# Candida albicans orf19.14128 – NAD(P)-binding protein

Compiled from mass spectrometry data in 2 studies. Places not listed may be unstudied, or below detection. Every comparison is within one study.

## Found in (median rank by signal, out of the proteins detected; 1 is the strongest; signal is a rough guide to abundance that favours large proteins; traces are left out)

  cultured cells  #2300 of 3300 (1 study)
  bone marrow-derived macrophages (Mus musculus with Candida albicans)  #6200 of 9300 (1 study)

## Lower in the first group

  Spider medium vs YNB minimal medium — Candida albicans SC5314 cells — 4-fold (n=4)